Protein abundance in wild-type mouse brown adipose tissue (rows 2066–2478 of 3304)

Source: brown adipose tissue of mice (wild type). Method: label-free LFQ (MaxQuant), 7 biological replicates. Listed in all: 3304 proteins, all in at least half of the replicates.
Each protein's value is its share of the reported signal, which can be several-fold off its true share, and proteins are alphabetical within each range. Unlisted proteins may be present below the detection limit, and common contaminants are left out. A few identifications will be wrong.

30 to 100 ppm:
1600014C10Rik (Protein C19orf12 homolog); Aarsd1 (Alanyl-tRNA editing protein Aarsd1); Abcf1 (ATP-binding cassette sub-family F member 1); Abhd12 (Lysophosphatidylserine lipase ABHD12); Abhd16a (Phosphatidylserine lipase ABHD16A); Acbd3 (Golgi resident protein GCP60); Adprs (ADP-ribosylhydrolase ARH3); Aip (AH receptor-interacting protein).
Akr1e2 (1,5-anhydro-D-fructose reductase); Aldob (Fructose-bisphosphate aldolase B); Ank2 (Ankyrin-2); Ankfy1 (Rabankyrin-5); Ap3b1 (AP-3 complex subunit beta-1); Ap3d1 (AP-3 complex subunit delta-1); Arl8a (ADP-ribosylation factor-like protein 8A); Arpp19 (cAMP-regulated phosphoprotein 19).
Arxes2/Arxes1 (Adipocyte-related X-chromosome expressed sequence 2); Asrgl1 (Isoaspartyl peptidase/L-asparaginase); Atp13a1 (Endoplasmic reticulum transmembrane helix translocase); Atpaf1 (ATP synthase mitochondrial F1 complex assembly factor 1); Babam2 (BRISC and BRCA1-A complex member 2); Bag3 (BAG family molecular chaperone regulator 3); Bin1 (Myc box-dependent-interacting protein 1); Bnip1 (Vesicle transport protein SEC20).
Cad (Multifunctional protein CAD); Cask (Peripheral plasma membrane protein CASK); Cd9 (CD9 antigen); Cers2 (Ceramide synthase 2); Chkb (Choline/ethanolamine kinase); Chmp3 (Charged multivesicular body protein 3); Ckap4 (Cytoskeleton-associated protein 4); Clec3b (Tetranectin).
Clptm1 (Putative lipid scramblase CLPTM1); Cnn3 (Calponin-3); Coa6 (Cytochrome c oxidase assembly factor 6 homolog); Col1a2 (Collagen alpha-2(I) chain); Coro7 (Coronin-7); Cttn (Src substrate cortactin); Cul4a (Cullin-4A); Cul5 (Cullin-5).
Cutc (Copper homeostasis protein cutC homolog); Cygb (Cytoglobin); Dcaf8 (DDB1- and CUL4-associated factor 8); Ddah2 (Putative hydrolase DDAH2); Ddx19a (ATP-dependent RNA helicase DDX19A); Dnajb11 (DnaJ homolog subfamily B member 11); Dnajb4 (DnaJ homolog subfamily B member 4); Dnajc15 (DnaJ homolog subfamily C member 15).
Dnajc8 (DnaJ homolog subfamily C member 8); Dysf (Dysferlin); Eml2 (Echinoderm microtubule-associated protein-like 2); Ermp1 (Endoplasmic reticulum metallopeptidase 1); Esyt2 (Extended synaptotagmin-2); Ewsr1 (RNA-binding protein EWS); Faf2 (FAS-associated factor 2); Fn3k (Fructosamine-3-kinase).
Foxred1 (FAD-dependent oxidoreductase domain-containing protein 1); Galk1 (Galactokinase); Galk2 (N-acetylgalactosamine kinase); Gcn1 (Stalled ribosome sensor GCN1); Get4 (Golgi to ER traffic protein 4 homolog); Gfpt1 (Glutamine--fructose-6-phosphate aminotransferase [isomerizing] 1); Gga1 (ADP-ribosylation factor-binding protein GGA1); Glb1 (Beta-galactosidase).
Gm2a (Ganglioside GM2 activator); Gnpda1 (Glucosamine-6-phosphate deaminase 1); Gpat3 (Glycerol-3-phosphate acyltransferase 3); Grb2 (Growth factor receptor-bound protein 2); Grsf1 (G-rich sequence factor 1); Gsk3a (Glycogen synthase kinase-3 alpha); Gsta3 (Glutathione S-transferase A3); Guf1 (Translation factor Guf1, mitochondrial).
Guk1 (Guanylate kinase); Hars2 (Histidine--tRNA ligase, mitochondrial); Hmgn5 (High mobility group nucleosome-binding domain-containing protein 5); Hook3 (Protein Hook homolog 3); Inhca (Inhibitor of carbonic anhydrase); Iscu (Iron-sulfur cluster assembly enzyme ISCU); Itih1 (Inter-alpha-trypsin inhibitor heavy chain H1); Jagn1 (Protein jagunal homolog 1).
Krt19 (Keratin, type I cytoskeletal 19); Lactb (Serine beta-lactamase-like protein LACTB, mitochondrial); Lars1 (Leucine--tRNA ligase, cytoplasmic); Lias (Lipoyl synthase, mitochondrial); Lipa (Lysosomal acid lipase/cholesteryl ester hydrolase); Lman2l (VIP36-like protein); Lmf1 (Lipase maturation factor 1); Lrrc47 (Leucine-rich repeat-containing protein 47).
Lsm4 (U6 snRNA-associated Sm-like protein LSm4); Lss (Lanosterol synthase); Luc7l3 (Luc7-like protein 3); Lyplal1 (Lysophospholipase-like protein 1); Mapk14 (Mitogen-activated protein kinase 14); Mapre3 (Microtubule-associated protein RP/EB family member 3); Mbp (Myelin basic protein); Mdp1 (Magnesium-dependent phosphatase 1).
Mmab (Corrinoid adenosyltransferase MMAB); Mme (Neprilysin); Mpi (Mannose-6-phosphate isomerase); Mrpl48 (Large ribosomal subunit protein mL48); Mrpl51 (Large ribosomal subunit protein mL51); Mrpl54 (Large ribosomal subunit protein mL54); Mrrf (Ribosome-recycling factor, mitochondrial); Mtatp6 (ATP synthase F(0) complex subunit a).
Mtif2 (Translation initiation factor IF-2, mitochondrial); Myg1 (MYG1 exonuclease); Myl6b (Myosin light chain 6B); Myo1b (Unconventional myosin-Ib); Naa10/Naa11 (N-alpha-acetyltransferase 10); Nadk (NAD kinase); Nae1 (NEDD8-activating enzyme E1 regulatory subunit); Ndrg1 (Protein NDRG1).
Nhp2 (H/ACA ribonucleoprotein complex subunit 2); Nln (Neurolysin, mitochondrial); Nlrx1 (NLR family member X1); Nt5c2 (Cytosolic purine 5'-nucleotidase); Nudt8 (Mitochondrial coenzyme A diphosphatase NUDT8); Osbp (Oxysterol-binding protein 1); Osbpl11 (Oxysterol-binding protein-related protein 11); Osbpl1a (Oxysterol-binding protein-related protein 1).
Osbpl9 (Oxysterol-binding protein-related protein 9); Pabpn1 (Polyadenylate-binding protein 2); Parp1 (Poly [ADP-ribose] polymerase 1); Pcyt1a (Choline-phosphate cytidylyltransferase A); Pfdn2 (Prefoldin subunit 2); Pfdn6 (Prefoldin subunit 6); Phyh (Phytanoyl-CoA dioxygenase, peroxisomal); Pigs (GPI-anchor transamidase component PIGS).
Pisd (Phosphatidylserine decarboxylase proenzyme, mitochondrial); Plaat3 (Phospholipase A and acyltransferase 3); Pnpla8 (Calcium-independent phospholipase A2-gamma); Ppme1 (Protein phosphatase methylesterase 1); Ppp2r5d (Serine/threonine-protein phosphatase 2A 56 kDa regulatory subunit); Ppt1 (Palmitoyl-protein thioesterase 1); Ppt2 (Lysosomal thioesterase PPT2); Preb (Guanine nucleotide-exchange factor SEC12).
Prkra (Interferon-inducible double-stranded RNA-dependent protein kinase activator A); Ptcd2 (Pentatricopeptide repeat-containing protein 2, mitochondrial); Ptp4a1 (Protein tyrosine phosphatase type IVA 1); Puf60 (Poly(U)-binding-splicing factor PUF60); Rab9a (Ras-related protein Rab-9A); Raly (RNA-binding protein Raly); Rap1gds1 (Rap1 GTPase-GDP dissociation stimulator 1); Rasip1 (Ras-interacting protein 1).
Rbm14 (RNA-binding protein 14); Rbm47 (RNA-binding protein 47); Rbm8a (RNA-binding protein 8A); Rdh14 (Retinol dehydrogenase 14); Reep6 (Receptor expression-enhancing protein 6); Rgcc (Regulator of cell cycle RGCC); Rgn (Regucalcin); Rhob (Rho-related GTP-binding protein RhoB).
Ruvbl2 (RuvB-like 2); Sae1 (SUMO-activating enzyme subunit 1); Sardh (Sarcosine dehydrogenase, mitochondrial); Sarnp (SAP domain-containing ribonucleoprotein); Scamp3 (Secretory carrier-associated membrane protein 3); Scrn2 (Secernin-2); Scrn3 (Secernin-3); Sec63 (Translocation protein SEC63 homolog).
Selenof (Selenoprotein F); Serpina6 (Corticosteroid-binding globulin); Sf3b1 (Splicing factor 3B subunit 1); Sf3b2 (Splicing factor 3B subunit 2); Sh3kbp1 (SH3 domain-containing kinase-binding protein 1); Skic8 (Superkiller complex protein 8); Slc30a9 (Proton-coupled zinc antiporter SLC30A9, mitochondrial); Slc44a1 (Choline transporter-like protein 1).
Snrnp200 (U5 small nuclear ribonucleoprotein 200 kDa helicase); Snrnp70 (U1 small nuclear ribonucleoprotein 70 kDa); Snx27 (Sorting nexin-27); Sort1 (Sortilin); Spcs1 (Signal peptidase complex subunit 1); Sptb (Spectrin beta chain, erythrocytic); Srp14 (Signal recognition particle 14 kDa protein); Srprb (Signal recognition particle receptor subunit beta).
Stat3 (Signal transducer and activator of transcription 3); Stat5a (Signal transducer and activator of transcription 5A); Stk24 (Serine/threonine-protein kinase 24); Stxbp3 (Syntaxin-binding protein 3); Sypl2 (Synaptophysin-like protein 2); Tars2 (Threonine--tRNA ligase, mitochondrial); Timmdc1 (Complex I assembly factor TIMMDC1, mitochondrial); Tjp1 (Tight junction protein 1).
Tmbim6 (Bax inhibitor 1); Tmem79 (Transmembrane protein 79); Tmx4 (Thioredoxin-related transmembrane protein 4); Tnpo1 (Transportin-1); Tomm6 (Mitochondrial import receptor subunit TOM6 homolog); Tpp2 (Tripeptidyl-peptidase 2); Trappc5 (Trafficking protein particle complex subunit 5); Trappc8 (Trafficking protein particle complex 8).
Trmt112 (Multifunctional methyltransferase subunit TRM112-like protein); Ttll12 (Tubulin--tyrosine ligase-like protein 12); Ttn (Titin); Twf2 (Twinfilin-2); Uba3 (NEDD8-activating enzyme E1 catalytic subunit); Ubac1 (Ubiquitin-associated domain-containing protein 1); Ubap2l (Ubiquitin-associated protein 2-like); Ubr4 (E3 ubiquitin-protein ligase UBR4).
Upf1 (Regulator of nonsense transcripts 1); Uqcc5 (Ubiquinol-cytochrome c reductase complex assembly factor 5); Vac14 (Protein VAC14 homolog); Vps13a (Intermembrane lipid transfer protein VPS13A); Vps25 (Vacuolar protein-sorting-associated protein 25); Vps26b (Vacuolar protein sorting-associated protein 26B); Vtn (Vitronectin); Ykt6 (Synaptobrevin homolog YKT6).

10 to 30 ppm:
Abcb10 (ATP-binding cassette sub-family B member 10, mitochondrial); Abhd15 (Protein ABHD15); Abhd6 (Monoacylglycerol lipase ABHD6); Acat3 (Acetyl-Coenzyme A acetyltransferase 3); Acin1 (Apoptotic chromatin condensation inducer in the nucleus); Acp2 (Lysosomal acid phosphatase); Actr10 (Actin-related protein 10); Adprh (ADP-ribosylhydrolase ARH1); Afg3l1 (Mitochondrial inner membrane m-AAA protease component AFG3L1); Ahcyl2 (Putative adenosylhomocysteinase 3); Akap12 (A-kinase anchor protein 12); Amdhd2 (N-acetylglucosamine-6-phosphate deacetylase); Ano6 (Anoctamin-6); Ap3m1 (AP-3 complex subunit mu-1); Appl1 (DCC-interacting protein 13-alpha); Arl2 (ADP-ribosylation factor-like protein 2); Armc6 (Armadillo repeat-containing protein 6).
As3mt (Arsenite methyltransferase); Atxn10 (Ataxin-10); Cbr2 (Carbonyl reductase [NADPH] 2); Ccdc51 (Mitochondrial potassium channel); Cd93 (Complement component C1q receptor); Cfb (Complement factor B); Chtop (Chromatin target of PRMT1 protein); Clip1 (CAP-Gly domain-containing linker protein 1); Clu (Clusterin); Col18a1 (Collagen alpha-1(XVIII) chain); Cops9 (COP9 signalosome complex subunit 9); Coro1a (Coronin-1A); Cox15 (Heme A synthase COX15); Cpped1 (Serine/threonine-protein phosphatase CPPED1); Cul3 (Cullin-3); Cyrib (CYFIP-related Rac1 interactor B); Dbnl (Drebrin-like protein).
Dctn4 (Dynactin subunit 4); Ddx6 (Probable ATP-dependent RNA helicase DDX6); Dek (Protein DEK); Denr (Density-regulated protein); Deptor (DEP domain-containing mTOR-interacting protein); Dgat2 (Diacylglycerol O-acyltransferase 2); Dhrs11 (Dehydrogenase/reductase SDR family member 11); Dhx30 (ATP-dependent RNA helicase DHX30); Dnajc13 (DnaJ heat shock protein family (Hsp40) member C13); Dnajc7 (DnaJ homolog subfamily C member 7); Dolk (Dolichol kinase); Dpy30 (Protein dpy-30 homolog); Drg1 (Developmentally-regulated GTP-binding protein 1); Dync1li2 (Cytoplasmic dynein 1 light intermediate chain 2); Ears2 (Nondiscriminating glutamyl-tRNA synthetase EARS2, mitochondrial); Edf1 (Endothelial differentiation-related factor 1); Eef1e1 (Eukaryotic translation elongation factor 1 epsilon-1).
Efhd2 (EF-hand domain-containing protein D2); Ehd3 (EH domain-containing protein 3); Eif2b2 (Translation initiation factor eIF2B subunit beta); Elac2 (Zinc phosphodiesterase ELAC protein 2); Emc4 (ER membrane protein complex subunit 4); Endog (Endonuclease G, mitochondrial); Enoph1 (Enolase-phosphatase E1); Entpd2 (Ectonucleoside triphosphate diphosphohydrolase 2); Eps15l1 (Epidermal growth factor receptor substrate 15-like 1); Ero1a (ERO1-like protein alpha); Erp44 (Endoplasmic reticulum resident protein 44); F11r (Junctional adhesion molecule A); Fam13a (Protein FAM13A); Fbln5 (Fibulin-5); Fhl3 (Four and a half LIM domains protein 3); Fmo2 (Dimethylaniline monooxygenase [N-oxide-forming] 2); Fnta (Protein farnesyltransferase/geranylgeranyltransferase type-1 subunit alpha).
Ganc (Neutral alpha-glucosidase C); Gclc (Glutamate--cysteine ligase catalytic subunit); Gfer (FAD-linked sulfhydryl oxidase ALR); Glg1 (Golgi apparatus protein 1); Glrx2 (Glutaredoxin-2, mitochondrial); Gmppb (Mannose-1-phosphate guanylyltransferase catalytic subunit beta); Gnai3 (Guanine nucleotide-binding protein G(i) subunit alpha-3); Gnpda2 (Glucosamine-6-phosphate deaminase 2); Gsk3b (Glycogen synthase kinase-3 beta); Hdgfl2 (Hepatoma-derived growth factor-related protein 2); Hebp1 (Heme-binding protein 1); Hscb (Iron-sulfur cluster co-chaperone protein HscB); Hspa12a (Heat shock 70 kDa protein 12A); Hspb7 (Heat shock protein beta-7); Htatip2 (Protein HTATIP2); Idi1 (Isopentenyl-diphosphate Delta-isomerase 1); Ilf3 (Interleukin enhancer-binding factor 3).
Ist1 (IST1 homolog); Ivns1abp (Influenza virus NS1A-binding protein homolog); Klhl41 (Kelch-like protein 41); Lgals3bp (Galectin-3-binding protein); Lhpp (Phospholysine phosphohistidine inorganic pyrophosphate phosphatase); Lmo7 (LIM domain only 7); Lsm12 (Protein LSM12); Lsm6 (U6 snRNA-associated Sm-like protein LSm6); Lyn (Tyrosine-protein kinase Lyn); Macroh2a2 (Core histone macro-H2A.2); Man2c1 (Alpha-mannosidase 2C1); Map2k3 (Dual specificity mitogen-activated protein kinase kinase 3); Mapt (Microtubule-associated protein tau); Mesd (LRP chaperone MESD); Metap1 (Methionine aminopeptidase 1); Mettl26 (Methyltransferase-like 26); Mfn1 (Mitofusin-1).
Mrpl32 (Large ribosomal subunit protein bL32m); Mrpl42 (Large ribosomal subunit protein mL42); Mrps24 (Small ribosomal subunit protein uS3m); Mtdh (Protein LYRIC); Mterf2 (Transcription termination factor 2, mitochondrial); Mtor (Serine/threonine-protein kinase mTOR); Mtpap (Poly(A) RNA polymerase, mitochondrial); Myo6 (Unconventional myosin-VI); Naa15 (N-alpha-acetyltransferase 15, NatA auxiliary subunit); Naga (Alpha-N-acetylgalactosaminidase); Ncln (BOS complex subunit NCLN); Ndufaf5 (Arginine-hydroxylase NDUFAF5, mitochondrial); Nme3 (Nucleoside diphosphate kinase 3); Nop56 (Nucleolar protein 56); Nploc4 (Nuclear protein localization protein 4 homolog); Nt5c (5'(3')-deoxyribonucleotidase, cytosolic type); Nudt12 (NAD-capped RNA hydrolase NUDT12).
Nudt19 (Acyl-coenzyme A diphosphatase NUDT19); Palm (Paralemmin-1); Parvb (Beta-parvin); Pdlim1 (PDZ and LIM domain protein 1); Pdlim7 (PDZ and LIM domain protein 7); Pex14 (Peroxisomal membrane protein PEX14); Pir (Pirin); Plin5 (Perilipin-5); Pnpo (Pyridoxine-5'-phosphate oxidase); Pofut1 (GDP-fucose protein O-fucosyltransferase 1); Ppp1r12a (Protein phosphatase 1 regulatory subunit 12A); Ppp2cb (Serine/threonine-protein phosphatase 2A catalytic subunit beta isoform); Ppp3ca (Protein phosphatase 3 catalytic subunit alpha); Ppp5c (Serine/threonine-protein phosphatase 5); Ppp6r3 (Serine/threonine-protein phosphatase 6 regulatory subunit 3); Prkar2a (cAMP-dependent protein kinase type II-alpha regulatory subunit); Prmt5 (Protein arginine N-methyltransferase 5).
Prxl2b (Prostamide/prostaglandin F synthase); Psmb9 (Proteasome subunit beta type-9); Pspc1 (Paraspeckle component 1); Ptbp3 (Polypyrimidine tract-binding protein 3); Ptrhd1 (Putative peptidyl-tRNA hydrolase PTRHD1); Pts (6-pyruvoyl tetrahydrobiopterin synthase); Rab3a (Ras-related protein Rab-3A); Rab8b (Ras-related protein Rab-8B); Rangap1 (Ran GTPase-activating protein 1); Rbms1 (RNA-binding motif, single-stranded-interacting protein 1); Rbp4 (Retinol-binding protein 4); Rbpms (RNA-binding protein with multiple splicing); Rcn2 (Reticulocalbin-2); Rsl1d1 (Ribosomal L1 domain-containing protein 1); Ryr1 (Ryanodine receptor 1); Safb (Scaffold attachment factor B1); Scamp1 (Secretory carrier-associated membrane protein 1).
Sccpdh (Saccharopine dehydrogenase-like oxidoreductase); Serpinf1 (Pigment epithelium-derived factor); Serping1 (Plasma protease C1 inhibitor); Sf3a1 (Splicing factor 3A subunit 1); Sf3a3 (Splicing factor 3A subunit 3); Sfxn3 (Sideroflexin-3); Sh2b2 (SH2B adapter protein 2); Sh3bgrl2 (SH3 domain-binding glutamic acid-rich-like protein 2); Slc12a7 (Solute carrier family 12 member 7); Slc25a12 (Electrogenic aspartate/glutamate antiporter SLC25A12, mitochondrial); Slc25a46 (Mitochondrial outer membrane protein SLC25A46); Smarcc2 (SWI/SNF complex subunit SMARCC2); Smc1a (Structural maintenance of chromosomes protein 1A); Snca (Alpha-synuclein); Snrpa (U1 small nuclear ribonucleoprotein A); Snx1 (Sorting nexin-1); Sorbs2 (Sorbin and SH3 domain-containing protein 2).
Sorbs3 (Vinexin); Srp19 (Signal recognition particle 19 kDa protein); Srp9 (Signal recognition particle 9 kDa protein); Srrt (Serrate RNA effector molecule homolog); Srsf6 (Serine/arginine-rich splicing factor 6); Ssbp1 (Single-stranded DNA-binding protein, mitochondrial); Stam (Signal transducing adapter molecule 1); Strn3 (Striatin-3); Sun1 (SUN domain-containing protein 1); Tapbp (Tapasin); Tbcd (Tubulin-specific chaperone D); Tbl2 (Transducin beta-like protein 2); Tcea1 (Transcription elongation factor A protein 1); Tfrc (Transferrin receptor protein 1); Tmx3 (Protein disulfide-isomerase TMX3); Tnks1bp1 (182 kDa tankyrase-1-binding protein); Tns2 (Tensin-2).
Tom1 (Target of Myb1 membrane trafficking protein); Tomm40l (Mitochondrial import receptor subunit TOM40B); Top1 (DNA topoisomerase 1); Top2b (DNA topoisomerase 2-beta); Tpr (Nucleoprotein TPR); Trappc11 (Trafficking protein particle complex subunit 11); Trappc12 (Trafficking protein particle complex subunit 12); Trmt10c (tRNA methyltransferase 10 homolog C); Ttc1 (Tetratricopeptide repeat protein 1); Uap1 (UDP-N-acetylhexosamine pyrophosphorylase); Ubl4a (Ubiquitin-like protein 4A); Ubxn4 (UBX domain-containing protein 4); Uchl5 (Ubiquitin carboxyl-terminal hydrolase isozyme L5); Ufd1 (Ubiquitin recognition factor in ER-associated degradation protein 1); Vars2 (Valine--tRNA ligase, mitochondrial); Vkorc1l1 (Vitamin K epoxide reductase complex subunit 1-like protein 1); Wdr11 (WD repeat-containing protein 11).
Ybx2 (Y-box-binding protein 2).